## Immunoglobulin kappa variable 1D-13 (IGKV1D-13) in Homo sapiens

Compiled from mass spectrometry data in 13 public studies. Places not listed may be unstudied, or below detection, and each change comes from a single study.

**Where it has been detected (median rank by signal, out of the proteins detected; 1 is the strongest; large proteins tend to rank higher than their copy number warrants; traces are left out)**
blood plasma (Homo sapiens with Severe acute respiratory syndrome coronavirus 2): rank 160 of 290 (1 study)
wound fluid: rank 520 of 750 (1 study)
tear fluid: rank 1100 of 3000 (3 studies, 620 to 1800)
ovary: rank 1100 of 2300 (1 study)
bronchoalveolar lavage fluid: rank 1400 of 3300 (2 studies, 1100 to 1700)
oral squamous cell carcinoma: rank 1900 of 4600 (1 study)
skin: rank 2300 of 3700 (1 study)
lung: rank 3200 of 6900 (2 studies, 1400 to 4900)

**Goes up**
serum from infants in a mother-infant cohort; 12 months of age vs 3 months of age: 1.7x (n=22)